**Mep1a Meprin A subunit alpha in Mus musculus**

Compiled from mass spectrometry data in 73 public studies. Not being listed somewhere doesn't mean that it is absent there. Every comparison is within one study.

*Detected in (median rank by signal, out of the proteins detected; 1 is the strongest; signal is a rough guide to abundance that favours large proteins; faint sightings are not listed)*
* urine	rank 11 of 420 (9 studies, middle half 8 to 15)
* kidney	rank 130 of 4600 (28 studies, middle half 71 to 210)
* kidney cortex	rank 180 of 1700 (1 study)
* feces (microbial community with Mus musculus)	rank 160 of 530 (2 studies, 150 to 170)
* cecal contents (microbial community with Mus musculus)	rank 320 of 1800 (1 study)
* feces (Mus musculus with microbial community)	rank 98 of 170 (1 study)
* kidney tubules	rank 710 of 6100 (2 studies, 610 to 810)
* small intestine epithelium	rank 630 of 4200 (2 studies, 310 to 950)
* feces	rank 250 of 560 (2 studies, 78 to 410)
* kidney (Mus musculus with Mouse kidney parvovirus)	rank 590 of 2100 (1 study)
* ileum	rank 1200 of 6100 (1 study)
* intestine	rank 1600 of 7800 (2 studies, 960 to 2200)
* cecum	rank 1300 of 4200 (1 study)
* intestinal epithelial cells	rank 1900 of 7300 (1 study)
* kidney glomerulus	rank 2300 of 8800 (1 study)
* glomeruli	rank 2500 of 9700 (1 study)
* small intestine	rank 2200 of 6900 (1 study)
* proximal colon	rank 2200 of 5900 (1 study)
* colon epithelial cells	rank 2500 of 6800 (3 studies, 1900 to 2800)
* renal proximal tubule cells	rank 1400 of 2000 (1 study)
* jejunum	rank 2200 of 4500 (2 studies, 730 to 3600)
* blood plasma	rank 1600 of 2400 (1 study)
* intestinal crypts	rank 2200 of 3800 (2 studies, 1500 to 2800)
* distal colon	rank 2700 of 6000 (1 study)
* glomerulus	rank 2600 of 5100 (4 studies, 1200 to 3500)
* skeletal muscle	rank 3100 of 4600 (1 study)
* colon epithelium (Mus musculus with Citrobacter rodentium)	rank 3700 of 6300 (1 study)
* large intestine	rank 4800 of 7300 (1 study)

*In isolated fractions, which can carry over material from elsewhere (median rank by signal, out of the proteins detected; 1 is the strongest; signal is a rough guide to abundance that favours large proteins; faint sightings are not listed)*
* kidney, integral membranes	rank 25 of 1700 (1 study)
* kidney, extracted fraction	rank 54 of 2300 (1 study)
* kidney tubular epithelial cells, mitochondria	rank 120 of 1400 (1 study)
* kidney, nuclear extract	rank 320 of 7200 (1 study)
* kidney, ribosomes	rank 94 of 310 (1 study)
* feces, extracellular proteins (Mus musculus with microbial community)	rank 110 of 370 (1 study)
* intestine, integral membranes	rank 410 of 1900 (1 study)

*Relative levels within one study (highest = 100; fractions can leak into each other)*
* kidney 100, skeletal muscle 25, lung 19, liver 18, down to spleen 11
* kidney 100, brain 6, liver 5
* kidney 100
* kidney 100, liver 11, brain 7
* kidney 100, large intestine 2

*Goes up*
* germ-free vs conventional microbiota, in cecum of adult female C57BL/6J mice: 2.8-fold (n=7)
* C. rodentium-attached vs non-attached cells, wild-type infection at 6 dpi, in EpCAM+ colonic epithelial cells sorted from distal colon of C57BL/6 mice: 1.5-fold (n=3)
* 4 weeks vs 1 week of age, in kidney of C57BL/6J mice: 3-fold (n=10)

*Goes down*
* wild-type C. rodentium-attached cells (6 dpi) vs uninfected, in EpCAM+ colonic epithelial cells sorted from distal colon of C57BL/6 mice: 2.7-fold (n=3)
* CRM12 C. rodentium-attached cells (6 dpi) vs uninfected, in EpCAM+ colonic epithelial cells sorted from distal colon of C57BL/6 mice: 2.4-fold (n=3)
* treated vs untreated, in distal colon of mice: 3.4-fold (n=8)
* Stard7 intestinal epithelial knockout vs Stard7 floxed control, in Apc+/Min mice, in intestinal crypts from 100-day-old Apc+/Min mice: 1.7-fold (n=5)
* wild-type Citrobacter rodentium infection vs uninfected, in intestinal epithelial cells isolated from the colon of mice: 1.8-fold (n=2)
* AEP knockout vs wild type, in kidney lysosomal fractions of mice: 2.4-fold (n=3)
* unilateral ureteral obstruction vs sham operation, in kidney of adult mice: 2.4-fold (n=5)
* high-fat diet vs standard diet, in wild-type mice, in kidney of adult mice: 1.6-fold (n=4)
* ischemia-reperfusion injury vs sham, both on methionine-deprived diet, in kidney of male mice: 2-fold (n=3)
* methionine-deprived diet vs control diet, both after ischemia-reperfusion injury, in kidney of male mice: 1.6-fold (n=3)

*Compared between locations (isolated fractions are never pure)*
* kidney vs liver, in Mus musculus ribosomes: quantified only in Kidney (n=4)
* kidney vs brain, in Mus musculus: 15-fold higher (n=2)
* kidney vs brain, in Mus musculus: 14-fold higher (n=2)
* kidney vs liver, ZT4, in Mus musculus nuclear extract: quantified only in Kidney ZT4 (n=3)
* kidney vs liver, ZT7, in Mus musculus nuclear extract: quantified only in Kidney ZT7 (n=3)
* kidney vs liver, ZT10, in Mus musculus nuclear extract: quantified only in Kidney ZT10 (n=3)
* liver vs kidney, in Mus musculus: 5.1-fold lower (n=4)
* liver vs brain, in Mus musculus: 1.6-fold higher (n=2)
* lung vs kidney, in Mus musculus: quantified only in kidney (n=3)
* epithelial cell-enriched fraction vs whole jejunum tissue, in Mus musculus: 2-fold higher (n=9)